Vitis vinifera VIT_14s0081g00030 Pathogenesis-related protein 4

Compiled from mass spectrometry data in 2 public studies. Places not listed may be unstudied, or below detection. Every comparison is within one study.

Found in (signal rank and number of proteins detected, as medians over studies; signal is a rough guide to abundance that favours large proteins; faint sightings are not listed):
- berry skin (Vitis vinifera with Vitis berlandieri with Vitis riparia)	#21 of 1000 (1 study)
- berry skin	#32 of 1000 (1 study)

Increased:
- veraison vs pre-veraison — berry mesocarp of Niagara Rosada grapevine — quantified only in Veraison (n=3)
- post-veraison vs pre-veraison — berry mesocarp of Niagara Rosada grapevine — quantified only in Post-veraison (n=3)